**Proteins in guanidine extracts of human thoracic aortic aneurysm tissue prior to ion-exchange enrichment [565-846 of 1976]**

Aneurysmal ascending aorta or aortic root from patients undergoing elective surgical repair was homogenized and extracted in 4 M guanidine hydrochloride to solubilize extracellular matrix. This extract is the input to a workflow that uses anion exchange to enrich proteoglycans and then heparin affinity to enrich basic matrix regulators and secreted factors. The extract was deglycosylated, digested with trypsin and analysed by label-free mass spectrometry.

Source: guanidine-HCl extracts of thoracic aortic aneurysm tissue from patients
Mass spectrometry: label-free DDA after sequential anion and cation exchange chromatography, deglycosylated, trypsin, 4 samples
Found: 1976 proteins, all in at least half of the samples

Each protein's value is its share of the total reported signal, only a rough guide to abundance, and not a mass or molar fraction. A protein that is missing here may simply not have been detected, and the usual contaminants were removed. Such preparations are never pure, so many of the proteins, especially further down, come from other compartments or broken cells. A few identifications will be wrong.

| Rank | Gene name | Accession | Description | Share (ppm) | Known location |
| --- | --- | --- | --- | --- | --- |
| 565 | ARF4 | P18085 | ADP-ribosylation factor 4 | 59 | Golgi and membrane |
| 566 | EPB41L2 | O43491 | Band 4.1-like protein 2 | 59 | cytoplasm and cytoskeleton |
| 567 | CST3 | P01034 | Cystatin-C | 59 | secreted |
| 568 | TIMP2 | P16035 | Metalloproteinase inhibitor 2 | 58 | secreted |
| 569 | RPL22 | P35268 | Large ribosomal subunit protein eL22 | 58 | cytoplasm |
| 570 | RAB6A | P20340 | Ras-related protein Rab-6A | 58 | Golgi and cytoplasmic vesicle |
| 571 | HNRNPU | Q00839 | Heterogeneous nuclear ribonucleoprotein U | 57 | nucleus and chromosome |
| 572 | SPECC1 | Q5M775 | Cytospin-B | 57 | nucleus and membrane |
| 573 | KTN1 | Q86UP2 | Kinectin | 57 | endoplasmic reticulum |
| 574 | RAB1B/RAB1C | Q9H0U4 | Ras-related protein Rab-1B | 57 | cytoplasm and membrane |
| 575 | XRCC5 | P13010 | X-ray repair cross-complementing protein 5 | 56 | nucleus and nucleolus |
| 576 | KIF5B | P33176 | Kinesin-1 heavy chain | 56 | cytoplasm and cytoskeleton |
| 577 | SPTA1 | P02549 | Spectrin alpha chain, erythrocytic 1 | 56 | cytoplasm and cytoskeleton |
| 578 | LTA4H | P09960 | Leukotriene A-4 hydrolase | 56 | cytoplasm |
| 579 | ITGB5 | P18084 | Integrin beta-5 | 56 | cell membrane |
| 580 | HK1 | P19367 | Hexokinase-1 | 56 | mitochondrion and cytoplasm |
| 581 | CAP2 | P40123 | Adenylyl cyclase-associated protein 2 | 56 | cell membrane |
| 582 | DBNL | Q9UJU6 | Drebrin-like protein | 56 | cytoplasm and cytoskeleton |
| 583 | RAB5C | P51148 | Ras-related protein Rab-5C | 55 | cell membrane and early endosome membrane |
| 584 | ERP44 | Q9BS26 | Endoplasmic reticulum resident protein 44 | 55 | endoplasmic reticulum |
| 585 | TPD52L2 | O43399 | Tumor protein D54 | 55 |  |
| 586 | CD44 | P16070 | CD44 antigen | 55 | cell membrane and cell projection |
| 587 | SSB | P05455 | Lupus La protein | 55 | nucleus |
| 588 | TNFRSF11B | O00300 | Tumor necrosis factor receptor superfamily member 11B | 55 | secreted |
| 589 | RARRES2 | Q99969 | Retinoic acid receptor responder protein 2 | 54 | secreted |
| 590 | EIF4H | Q15056 | Eukaryotic translation initiation factor 4H | 54 | cytoplasm and perinuclear region |
| 591 | CAST | P20810 | Calpastatin | 54 |  |
| 592 | TUBB6 | Q9BUF5 | Tubulin beta-6 chain | 54 | cytoplasm and cytoskeleton |
| 593 | PHGDH | O43175 | D-3-phosphoglycerate dehydrogenase | 54 |  |
| 594 | SERPIND1 | P05546 | Heparin cofactor 2 | 54 |  |
| 595 | ARF3/ARF1 | P61204 | ADP-ribosylation factor 3 | 54 | Golgi and cytoplasm |
| 596 | HNRNPR | O43390 | Heterogeneous nuclear ribonucleoprotein R | 53 | nucleus and microsome |
| 597 | FGL2 | Q14314 | Fibroleukin | 53 | secreted |
| 598 | AHCY | P23526 | Adenosylhomocysteinase | 53 | cytoplasm and melanosome |
| 599 | ORM2 | P19652 | Alpha-1-acid glycoprotein 2 | 53 | secreted |
| 600 | ENAH | Q8N8S7 | Protein enabled homolog | 53 | cytoplasm and cytoskeleton |
| 601 | CCT6A | P40227 | T-complex protein 1 subunit zeta | 53 | cytoplasm |
| 602 | CORO1B | Q9BR76 | Coronin-1B | 52 | cytoplasm and cytoskeleton |
| 603 | PCMT1 | P22061 | Protein-L-isoaspartate(D-aspartate) O-methyltransferase | 52 | cytoplasm and cytosol |
| 604 | IGKV3-11/IGKV3D-11 | P04433 | Immunoglobulin kappa variable 3-11 | 52 | secreted and cell membrane |
| 605 | NPNT | Q6UXI9 | Nephronectin | 52 | secreted and extracellular space |
| 606 | PACSIN2 | Q9UNF0 | Protein kinase C and casein kinase substrate in neurons protein 2 | 52 | cytoplasm and cytoskeleton |
| 607 | CAPG | P40121 | Macrophage-capping protein | 52 | nucleus and cytoplasm |
| 608 | SEPTIN8 | Q92599 | Septin-8 | 52 | cytoplasm and cytoskeleton |
| 609 | CTSB | P07858 | Cathepsin B | 52 | lysosome and melanosome |
| 610 | VDAC1 | P21796 | Non-selective voltage-gated ion channel VDAC1 | 52 | mitochondrion and cell membrane |
| 611 | ERP29 | P30040 | Endoplasmic reticulum resident protein 29 | 51 | endoplasmic reticulum and melanosome |
| 612 | ACAT1 | P24752 | Acetyl-CoA acetyltransferase, mitochondrial | 51 | mitochondrion |
| 613 | CAMK2D | Q13557 | Calcium/calmodulin-dependent protein kinase type II subunit delta | 51 | cell membrane and sarcolemma |
| 614 | PCBP2 | Q15366 | Poly(rC)-binding protein 2 | 50 | nucleus and cytoplasm |
| 615 | CD81 | P60033 | CD81 antigen | 50 | cell membrane and basolateral cell membrane |
| 616 | C2 | P06681 | Complement C2 | 50 | secreted and cell surface |
| 617 | CARHSP1 | Q9Y2V2 | Calcium-regulated heat-stable protein 1 | 50 | cytoplasm and p-body |
| 618 | SNX2 | O60749 | Sorting nexin-2 | 50 | early endosome membrane and cell projection |
| 619 | FKBP3 | Q00688 | Peptidyl-prolyl cis-trans isomerase FKBP3 | 50 | nucleus |
| 620 | SUSD5 | O60279 | Sushi domain-containing protein 5 | 49 | membrane |
| 621 | PAWR | Q96IZ0 | PRKC apoptosis WT1 regulator protein | 49 | cytoplasm and nucleus |
| 622 | SERPINF2 | P08697 | Alpha-2-antiplasmin | 49 | secreted |
| 623 | HDGF | P51858 | Hepatoma-derived growth factor | 49 | nucleus and cytoplasm |
| 624 | MEGF6 | O75095 | Multiple epidermal growth factor-like domains protein 6 | 49 | secreted |
| 625 | EEF1D | P29692 | Elongation factor 1-delta | 49 | nucleus |
| 626 | ITGA7 | Q13683 | Integrin alpha-7 | 49 | membrane |
| 627 | ATP5PO | P48047 | ATP synthase peripheral stalk subunit OSCP, mitochondrial | 49 | mitochondrion |
| 628 | FKBP2 | P26885 | Peptidyl-prolyl cis-trans isomerase FKBP2 | 48 | endoplasmic reticulum |
| 629 | OLFML3 | Q9NRN5 | Olfactomedin-like protein 3 | 48 | secreted |
| 630 | PLA2G2A | P14555 | Phospholipase A2, membrane associated | 48 | secreted and cell membrane |
| 631 | TUBA1C | Q9BQE3 | Tubulin alpha-1C chain | 48 | cytoplasm and cytoskeleton |
| 632 | HSPE1 | P61604 | 10 kDa heat shock protein, mitochondrial | 48 | mitochondrion |
| 633 | FTH1 | P02794 | Ferritin heavy chain | 48 | cytoplasm and lysosome |
| 634 | MYL3/MYL1 | P08590 | Myosin light chain 3 | 48 |  |
| 635 | AKR1B1 | P15121 | Aldo-keto reductase family 1 member B1 | 47 | cytoplasm |
| 636 | KRT8 | P05787 | Keratin, type II cytoskeletal 8 | 47 | cytoplasm and nucleus |
| 637 | SCUBE3 | Q8IX30 | Signal peptide, CUB and EGF-like domain-containing protein 3 | 47 | secreted and cell surface |
| 638 | CAPZA1 | P52907 | F-actin-capping protein subunit alpha-1 | 47 | cytoplasm and cytoskeleton |
| 639 | PSMD7 | P51665 | 26S proteasome non-ATPase regulatory subunit 7 | 47 |  |
| 640 | KRT19 | P08727 | Keratin, type I cytoskeletal 19 | 47 |  |
| 641 | GLUD1/GLUD2 | P00367 | Glutamate dehydrogenase 1, mitochondrial | 47 | mitochondrion and endoplasmic reticulum |
| 642 | KHSRP | Q92945 | Far upstream element-binding protein 2 | 47 | nucleus and cytoplasm |
| 643 | HSPA4 | P34932 | Heat shock 70 kDa protein 4 | 47 | cytoplasm |
| 644 | PSMD11 | O00231 | 26S proteasome non-ATPase regulatory subunit 11 | 47 | nucleus and cytoplasm |
| 645 | COTL1 | Q14019 | Coactosin-like protein | 47 | cytoplasm and cytoskeleton |
| 646 | GNB2 | P62879 | Guanine nucleotide-binding protein G(I)/G(S)/G(T) subunit beta-2 | 47 | cytoplasm and perinuclear region |
| 647 | IMMT | Q16891 | MICOS complex subunit MIC60 | 46 | mitochondrion |
| 648 | CRK | P46108 | Adapter molecule crk | 46 | cytoplasm and cell membrane |
| 649 | SOD2 | P04179 | Superoxide dismutase [Mn], mitochondrial | 46 | mitochondrion |
| 650 | ARPC5L | Q9BPX5 | Actin-related protein 2/3 complex subunit 5-like protein | 46 | cytoplasm and cytoskeleton |
| 651 | USP14 | P54578 | Ubiquitin carboxyl-terminal hydrolase 14 | 46 | cytoplasm and cell membrane |
| 652 | PLTP | P55058 | Phospholipid transfer protein | 46 | secreted and nucleus |
| 653 | RAB2A/RAB2B | P61019 | Ras-related protein Rab-2A | 46 | endoplasmic reticulum and melanosome |
| 654 | ARPC3 | O15145 | Actin-related protein 2/3 complex subunit 3 | 46 | cytoplasm and cytoskeleton |
| 655 | RPS25 | P62851 | Small ribosomal subunit protein eS25 | 45 | cytoplasm |
| 656 | SCAF4/SCAF8 | O95104 | SR-related and CTD-associated factor 4 | 45 | nucleus |
| 657 | SNTB2 | Q13425 | Beta-2-syntrophin | 45 | membrane and cytoplasmic vesicle |
| 658 | COPB1 | P53618 | Coatomer subunit beta | 45 | cytoplasm and Golgi |
| 659 | GPC4 | O75487 | Glypican-4 | 45 | cell membrane and secreted |
| 660 | PRPS1/PRPS2/PRPS1L1 | P60891 | Ribose-phosphate pyrophosphokinase 1 | 45 |  |
| 661 | MAPRE1 | Q15691 | Microtubule-associated protein RP/EB family member 1 | 45 | cytoplasm and cytoskeleton |
| 662 | PPP1R12B | O60237 | Protein phosphatase 1 regulatory subunit 12B | 45 | cytoplasm and cytoskeleton |
| 663 | SMOC2 | Q9H3U7 | SPARC-related modular calcium-binding protein 2 | 44 | secreted and extracellular space |
| 664 | NME1 | P15531 | Nucleoside diphosphate kinase A | 44 | cytoplasm and nucleus |
| 665 | CBR3 | O75828 | Carbonyl reductase [NADPH] 3 | 44 | cytoplasm |
| 666 | FAM114A1 | Q8IWE2 | Protein NOXP20 | 44 | cytoplasm |
| 667 | LAP3 | P28838 | Cytosol aminopeptidase | 44 | cytoplasm |
| 668 | C4B | P0C0L5 | Complement C4-B | 44 | secreted and synapse |
| 669 | RPS15A | P62244 | Small ribosomal subunit protein uS8 | 43 | cytoplasm and nucleus |
| 670 | AP2A1 | O95782 | AP-2 complex subunit alpha-1 | 43 | cell membrane and membrane |
| 671 | CTSZ | Q9UBR2 | Cathepsin Z | 43 | lysosome |
| 672 | HSD17B10 | Q99714 | 3-hydroxyacyl-CoA dehydrogenase type-2 | 43 | mitochondrion |
| 673 | C7 | P10643 | Complement component C7 | 43 | secreted and target cell membrane |
| 674 | PPA1 | Q15181 | Inorganic pyrophosphatase | 42 | cytoplasm |
| 675 | CDC37 | Q16543 | Hsp90 co-chaperone Cdc37 | 42 | cytoplasm |
| 676 | TMOD1 | P28289 | Tropomodulin-1 | 42 | cytoplasm and cytoskeleton |
| 677 | GJA1 | P17302 | Gap junction alpha-1 protein | 42 | cell membrane and cell junction |
| 678 | CTHRC1 | Q96CG8 | Collagen triple helix repeat-containing protein 1 | 42 | secreted and extracellular space |
| 679 | HADHB | P55084 | Trifunctional enzyme subunit beta, mitochondrial | 42 | mitochondrion and endoplasmic reticulum |
| 680 | NAPA | P54920 | Alpha-soluble NSF attachment protein | 42 | cell membrane |
| 681 | MTHFD1 | P11586 | C-1-tetrahydrofolate synthase, cytoplasmic | 42 | cytoplasm |
| 682 | PSMA4 | P25789 | Proteasome subunit alpha type-4 | 41 | cytoplasm and nucleus |
| 683 | ATIC | P31939 | Bifunctional purine biosynthesis protein ATIC | 41 | cytoplasm and cytosol |
| 684 | CACYBP | Q9HB71 | Calcyclin-binding protein | 40 | nucleus and cytoplasm |
| 685 | IGFBP2 | P18065 | Insulin-like growth factor-binding protein 2 | 40 | secreted |
| 686 | WASL | O00401 | Actin nucleation-promoting factor WASL | 40 | cytoplasm and cytoskeleton |
| 687 | PSME2 | Q9UL46 | Proteasome activator complex subunit 2 | 40 |  |
| 688 | QDPR | P09417 | Dihydropteridine reductase | 40 |  |
| 689 | TXNL1 | O43396 | Thioredoxin-like protein 1 | 40 | cytoplasm and nucleus |
| 690 | PSMB1 | P20618 | Proteasome subunit beta type-1 | 40 | cytoplasm and nucleus |
| 691 | RPS3A | P61247 | Small ribosomal subunit protein eS1 | 40 | cytoplasm and nucleus |
| 692 | EIF3G | O75821 | Eukaryotic translation initiation factor 3 subunit G | 39 | cytoplasm and nucleus |
| 693 | SEPTIN9 | Q9UHD8 | Septin-9 | 39 | cytoplasm and cytoskeleton |
| 694 | B2M | P61769 | Beta-2-microglobulin | 39 | secreted and cell surface |
| 695 | ITIH5 | Q86UX2 | Inter-alpha-trypsin inhibitor heavy chain H5 | 39 | secreted |
| 696 | PSME1 | Q06323 | Proteasome activator complex subunit 1 | 39 |  |
| 697 | RPS4X/RPS4Y1 | P62701 | Small ribosomal subunit protein eS4, X isoform | 38 | cytoplasm and nucleus |
| 698 | GSTM1/GSTM4 | P09488 | Glutathione S-transferase Mu 1 | 38 | cytoplasm |
| 699 | HMGB2 | P26583 | High mobility group protein B2 | 38 | nucleus and chromosome |
| 700 | DARS1 | P14868 | Aspartate--tRNA ligase, cytoplasmic | 38 | cytoplasm and cytosol |
| 701 | PIN1 | Q13526 | Peptidyl-prolyl cis-trans isomerase NIMA-interacting 1 | 38 | nucleus and cytoplasm |
| 702 | CMA1 | P23946 | Chymase | 38 | secreted and cytoplasmic granule |
| 703 | SPTB | P11277 | Spectrin beta chain, erythrocytic | 38 | cytoplasm and cytoskeleton |
| 704 | IGFBP5 | P24593 | Insulin-like growth factor-binding protein 5 | 38 | secreted and cytoplasm |
| 705 | RAD23B | P54727 | UV excision repair protein RAD23 homolog B | 37 | nucleus and cytoplasm |
| 706 | HNRNPDL | O14979 | Heterogeneous nuclear ribonucleoprotein D-like | 37 | nucleus and cytoplasm |
| 707 | RBM3 | P98179 | RNA-binding protein 3 | 37 | nucleus and cytoplasm |
| 708 | CCN2 | P29279 | CCN family member 2 | 37 | secreted and extracellular space |
| 709 | TWF2 | Q6IBS0 | Twinfilin-2 | 37 | cytoplasm and cytoskeleton |
| 710 | SRSF3 | P84103 | Serine/arginine-rich splicing factor 3 | 37 | nucleus and cytoplasm |
| 711 | RAP1B/RAP1BL | P61224 | Ras-related protein Rap-1b | 36 | cell membrane and cytoplasm |
| 712 | PRKAR1A | P10644 | cAMP-dependent protein kinase type I-alpha regulatory subunit | 36 | cell membrane |
| 713 | OMD | Q99983 | Osteomodulin | 36 | secreted and extracellular space |
| 714 | PSMA1 | P25786 | Proteasome subunit alpha type-1 | 36 | cytoplasm and nucleus |
| 715 | SDCBP | O00560 | Syntenin-1 | 36 | cell junction and focal adhesion |
| 716 | FUS | P35637 | RNA-binding protein FUS | 36 | nucleus |
| 717 | C1QBP | Q07021 | Complement component 1 Q subcomponent-binding protein, mitochondrial | 36 | mitochondrion and nucleus |
| 718 | DDAH1 | O94760 | N(G),N(G)-dimethylarginine dimethylaminohydrolase 1 | 36 |  |
| 719 | ERLIN2 | O94905 | Erlin-2 | 36 | endoplasmic reticulum |
| 720 | F12 | P00748 | Coagulation factor XII | 36 | secreted |
| 721 | TIMP3 | P35625 | Metalloproteinase inhibitor 3 | 35 | secreted and extracellular space |
| 722 | RPS21 | P63220 | Small ribosomal subunit protein eS21 | 35 | cytoplasm and cytosol |
| 723 | RPL10A | P62906 | Large ribosomal subunit protein uL1 | 35 | cytoplasm |
| 724 | RPL23 | P62829 | Large ribosomal subunit protein uL14 | 35 | cytoplasm |
| 725 | HAGH | Q16775 | Hydroxyacylglutathione hydrolase, mitochondrial | 35 | mitochondrion and cytoplasm |
| 726 | SRI | P30626 | Sorcin | 34 | cytoplasm and sarcoplasmic reticulum membrane |
| 727 | NR3C2 | P08235 | Mineralocorticoid receptor | 34 | cytoplasm and nucleus |
| 728 | SND1 | Q7KZF4 | Staphylococcal nuclease domain-containing protein 1 | 34 | cytoplasm and nucleus |
| 729 | STOM | P27105 | Stomatin | 34 | cell membrane and cytoplasm |
| 730 | ASAH1 | Q13510 | Acid ceramidase | 34 | lysosome and secreted |
| 731 | GPX1 | P07203 | Glutathione peroxidase 1 | 34 | cytoplasm and mitochondrion |
| 732 | ALAD | P13716 | Delta-aminolevulinic acid dehydratase | 34 | cytoplasm and cytosol |
| 733 | IGLV1-47/IGLV1-44 | P01700 | Immunoglobulin lambda variable 1-47 | 34 | secreted and cell membrane |
| 734 | RBMX | P38159 | RNA-binding motif protein, X chromosome | 34 | nucleus |
| 735 | GSR | P00390 | Glutathione reductase, mitochondrial | 34 | mitochondrion and cytoplasm |
| 736 | ADAMTSL1 | Q8N6G6 | ADAMTS-like protein 1 | 34 | secreted and extracellular space |
| 737 | CPB2 | Q96IY4 | Carboxypeptidase B2 | 34 | secreted |
| 738 | CALU | O43852 | Calumenin | 34 | endoplasmic reticulum and Golgi |
| 739 | PSMA5 | P28066 | Proteasome subunit alpha type-5 | 33 | cytoplasm and nucleus |
| 740 | FILIP1L | Q4L180 | Filamin A-interacting protein 1-like | 33 | cytoplasm and membrane |
| 741 | ACO1 | P21399 | Cytoplasmic aconitate hydratase | 33 | cytoplasm and cytosol |
| 742 | AKR7A2 | O43488 | Aflatoxin B1 aldehyde reductase member 2 | 33 | mitochondrion and Golgi |
| 743 | SRPX | P78539 | Sushi repeat-containing protein SRPX | 33 | cell surface |
| 744 | SH3BGRL3 | Q9H299 | SH3 domain-binding glutamic acid-rich-like protein 3 | 33 | cytoplasm and cytosol |
| 745 | PGLS | O95336 | 6-phosphogluconolactonase | 33 | cytoplasm |
| 746 | RAI14 | Q9P0K7 | Ankycorbin | 33 | cytoplasm and cytoskeleton |
| 747 | IGKV1D-39/IGKV1-39 | P04432 | Immunoglobulin kappa variable 1D-39 | 33 | secreted and cell membrane |
| 748 | RPS20 | P60866 | Small ribosomal subunit protein uS10 | 33 | cytoplasm |
| 749 | TFG | Q92734 | Protein TFG | 33 | endoplasmic reticulum |
| 750 | CCL18 | P55774 | C-C motif chemokine 18 | 33 | secreted |
| 751 | ECHS1 | P30084 | Enoyl-CoA hydratase, mitochondrial | 33 | mitochondrion |
| 752 | LAMA2 | P24043 | Laminin subunit alpha-2 | 33 | secreted and extracellular space |
| 753 | IGHV3-72 | A0A0B4J1Y9 | Immunoglobulin heavy variable 3-72 | 33 | secreted and cell membrane |
| 754 | ACO2 | Q99798 | Aconitate hydratase, mitochondrial | 32 | mitochondrion |
| 755 | DYNLL1 | P63167 | Dynein light chain 1, cytoplasmic | 32 | cytoplasm and cytoskeleton |
| 756 | TNS3 | Q68CZ2 | Tensin-3 | 32 | cell junction and focal adhesion |
| 757 | MATN2 | O00339 | Matrilin-2 | 32 | secreted |
| 758 | EPRS1 | P07814 | Bifunctional glutamate/proline--tRNA ligase | 32 | cytoplasm and cytosol |
| 759 | ENPP1 | P22413 | Ectonucleotide pyrophosphatase/phosphodiesterase family member 1 | 32 | cell membrane and basolateral cell membrane |
| 760 | CPPED1 | Q9BRF8 | Serine/threonine-protein phosphatase CPPED1 | 32 | cytoplasm |
| 761 | APEX1 | P27695 | DNA repair nuclease/redox regulator APEX1 | 32 | nucleus and nucleolus |
| 762 | CAVIN2 | O95810 | Caveolae-associated protein 2 | 31 | cytoplasm and cytosol |
| 763 | CCT7 | Q99832 | T-complex protein 1 subunit eta | 31 | cytoplasm |
| 764 | S100A11 | P31949 | Protein S100-A11 | 31 | cytoplasm and nucleus |
| 765 | CNBP | P62633 | CCHC-type zinc finger nucleic acid binding protein | 31 | nucleus and cytoplasm |
| 766 | CZIB | Q9NWV4 | CXXC motif containing zinc binding protein | 31 |  |
| 767 | RPS16 | P62249 | Small ribosomal subunit protein uS9 | 31 | cytoplasm and nucleus |
| 768 | IGFBP6 | P24592 | Insulin-like growth factor-binding protein 6 | 31 | secreted |
| 769 | RPS2 | P15880 | Small ribosomal subunit protein uS5 | 31 | cytoplasm and nucleus |
| 770 | AQP1 | P29972 | Aquaporin-1 | 31 | cell membrane |
| 771 | CKAP4 | Q07065 | Cytoskeleton-associated protein 4 | 31 | endoplasmic reticulum and cell membrane |
| 772 | PTGIS | Q16647 | Prostacyclin synthase | 31 | endoplasmic reticulum |
| 773 | SRSF1 | Q07955 | Serine/arginine-rich splicing factor 1 | 30 | cytoplasm and nucleus |
| 774 | LANCL1 | O43813 | Glutathione S-transferase LANCL1 | 30 | cytoplasm and cell membrane |
| 775 | EEF1B2 | P24534 | Elongation factor 1-beta | 30 |  |
| 776 | ALDH7A1 | P49419 | Alpha-aminoadipic semialdehyde dehydrogenase | 30 | cytoplasm and cytosol |
| 777 | LRRC17 | Q8N6Y2 | Leucine-rich repeat-containing protein 17 | 30 | secreted and extracellular space |
| 778 | CRKL | P46109 | Crk-like protein | 30 |  |
| 779 | ESYT1 | Q9BSJ8 | Extended synaptotagmin-1 | 30 | endoplasmic reticulum and cell membrane |
| 780 | EIF4A2 | Q14240 | Eukaryotic initiation factor 4A-II | 30 |  |
| 781 | SET/SETSIP | Q01105 | Protein SET | 30 | cytoplasm and cytosol |
| 782 | BLVRA | P53004 | Biliverdin reductase A | 30 | cytoplasm and cytosol |
| 783 | CD5L | O43866 | CD5 antigen-like | 30 | secreted and cytoplasm |
| 784 | HADH | Q16836 | Hydroxyacyl-coenzyme A dehydrogenase, mitochondrial | 30 | mitochondrion |
| 785 | PHPT1 | Q9NRX4 | 14 kDa phosphohistidine phosphatase | 30 | cytoplasm |
| 786 | SERPINA5 | P05154 | Plasma serine protease inhibitor | 30 | secreted and extracellular space |
| 787 | UGDH | O60701 | UDP-glucose 6-dehydrogenase | 29 |  |
| 788 | PDCD10 | Q9BUL8 | Programmed cell death protein 10 | 29 | cytoplasm and Golgi |
| 789 | PSMD2 | Q13200 | 26S proteasome non-ATPase regulatory subunit 2 | 29 |  |
| 790 | ACLY | P53396 | ATP-citrate synthase | 29 | cytoplasm and cytosol |
| 791 | IGHV4-39/IGHV4-59/IGHV4-38-2/… | P01824 | Immunoglobulin heavy variable 4-39 | 29 | secreted and cell membrane |
| 792 | CENPE | Q02224 | Centromere-associated protein E | 29 | chromosome and centromere |
| 793 | PRKCSH | P14314 | Glucosidase 2 subunit beta | 29 | endoplasmic reticulum |
| 794 | HLA-A | P04439 | HLA class I histocompatibility antigen, A alpha chain | 29 | cell membrane and endoplasmic reticulum |
| 795 | TXNDC17 | Q9BRA2 | Thioredoxin domain-containing protein 17 | 29 | cytoplasm |
| 796 | S100A6 | P06703 | Protein S100-A6 | 29 | nucleus and cytoplasm |
| 797 | HNRNPH3 | P31942 | Heterogeneous nuclear ribonucleoprotein H3 | 29 | nucleus |
| 798 | GMPPB | Q9Y5P6 | Mannose-1-phosphate guanylyltransferase catalytic subunit beta | 29 | cytoplasm |
| 799 | ILF3 | Q12906 | Interleukin enhancer-binding factor 3 | 29 | nucleus and nucleolus |
| 800 | BAG3 | O95817 | BAG family molecular chaperone regulator 3 | 29 | nucleus and cytoplasm |
| 801 | BST1 | Q10588 | ADP-ribosyl cyclase/cyclic ADP-ribose hydrolase 2 | 28 | cell membrane |
| 802 | PSMD4 | P55036 | 26S proteasome non-ATPase regulatory subunit 4 | 28 |  |
| 803 | AFM | P43652 | Afamin | 28 | secreted |
| 804 | HEBP1 | Q9NRV9 | Heme-binding protein 1 | 28 | cytoplasm |
| 805 | SFXN3 | Q9BWM7 | Sideroflexin-3 | 28 | mitochondrion |
| 806 | FKBP10 | Q96AY3 | Peptidyl-prolyl cis-trans isomerase FKBP10 | 28 | endoplasmic reticulum |
| 807 | PHB2 | Q99623 | Prohibitin-2 | 28 | mitochondrion and cytoplasm |
| 808 | RPL11 | P62913 | Large ribosomal subunit protein uL5 | 28 | nucleus and nucleolus |
| 809 | PSMA2 | P25787 | Proteasome subunit alpha type-2 | 28 | cytoplasm and nucleus |
| 810 | KIAA1671 | Q9BY89 | Uncharacterized protein KIAA1671 | 28 |  |
| 811 | BCAM | P50895 | Basal cell adhesion molecule | 28 | cell membrane |
| 812 | TRIM28 | Q13263 | Transcription intermediary factor 1-beta | 28 | nucleus |
| 813 | YBX1 | P67809 | Y-box-binding protein 1 | 28 | cytoplasm and nucleus |
| 814 | NPEPPS | P55786 | Puromycin-sensitive aminopeptidase | 28 | cytoplasm and cytosol |
| 815 | ITGA11 | Q9UKX5 | Integrin alpha-11 | 28 | membrane |
| 816 | JCHAIN | P01591 | Immunoglobulin J chain | 28 | secreted |
| 817 | APP | P05067 | Amyloid-beta precursor protein | 28 | cell membrane and membrane |
| 818 | CTPS1 | P17812 | CTP synthase 1 | 27 | cytoplasm and cytosol |
| 819 | CD151 | P48509 | CD151 antigen | 27 | cell membrane |
| 820 | C1QTNF5 | Q9BXJ0 | Complement C1q tumor necrosis factor-related protein 5 | 27 | secreted |
| 821 | SH3GLB2 | Q9NR46 | Endophilin-B2 | 27 | cytoplasm |
| 822 | COPG1 | Q9Y678 | Coatomer subunit gamma-1 | 27 | cytoplasm and Golgi |
| 823 | EHD1 | Q9H4M9 | EH domain-containing protein 1 | 27 | recycling endosome membrane and early endosome membrane |
| 824 | CACNA2D1 | P54289 | Voltage-dependent calcium channel subunit alpha-2/delta-1 | 27 | membrane and cell membrane |
| 825 | SARS1 | P49591 | Serine--tRNA ligase, cytoplasmic | 27 | cytoplasm and nucleus |
| 826 | MYH14 | Q7Z406 | Myosin-14 | 27 |  |
| 827 | SNX12 | Q9UMY4 | Sorting nexin-12 | 27 | membrane |
| 828 | IGLV3-21 | P80748 | Immunoglobulin lambda variable 3-21 | 27 | secreted and cell membrane |
| 829 | POGLUT3 | Q7Z4H8 | Protein O-glucosyltransferase 3 | 27 | endoplasmic reticulum |
| 830 | MIF | P14174 | Macrophage migration inhibitory factor | 27 | secreted and cytoplasm |
| 831 | CNDP2 | Q96KP4 | Cytosolic non-specific dipeptidase | 26 | cytoplasm |
| 832 | SGCD | Q92629 | Delta-sarcoglycan | 26 | cell membrane and sarcolemma |
| 833 | APMAP | Q9HDC9 | Adipocyte plasma membrane-associated protein | 26 | membrane |
| 834 | SEC13 | P55735 | Protein SEC13 homolog | 26 | cytoplasmic vesicle and copii-coated vesicle membrane |
| 835 | PLCD1 | P51178 | 1-phosphatidylinositol 4,5-bisphosphate phosphodiesterase delta-1 | 26 |  |
| 836 | UACA | Q9BZF9 | Uveal autoantigen with coiled-coil domains and ankyrin repeats | 26 | nucleus and cytoplasm |
| 837 | EIF4G1 | Q04637 | Eukaryotic translation initiation factor 4 gamma 1 | 26 | cytoplasm and nucleus |
| 838 | KLC1 | Q07866 | Kinesin light chain 1 | 26 | cell projection and growth cone |
| 839 | HAAO | P46952 | 3-hydroxyanthranilate 3,4-dioxygenase | 26 | cytoplasm and cytosol |
| 840 | ANP32A | P39687 | Acidic leucine-rich nuclear phosphoprotein 32 family member A | 26 | nucleus and cytoplasm |
| 841 | PSMD1 | Q99460 | 26S proteasome non-ATPase regulatory subunit 1 | 26 |  |
| 842 | ACTR1A | P61163 | Alpha-centractin | 26 | cytoplasm and cytoskeleton |
| 843 | VPS4B | O75351 | Vacuolar protein sorting-associated protein 4B | 26 | late endosome membrane |
| 844 | COL1A1 | P02452 | Collagen alpha-1(I) chain | 26 | secreted and extracellular space |
| 845 | PGRMC1 | O00264 | Membrane-associated progesterone receptor component 1 | 25 | microsome membrane and smooth endoplasmic reticulum membrane |
| 846 | UQCRC2 | P22695 | Cytochrome b-c1 complex subunit 2, mitochondrial | 25 | mitochondrion |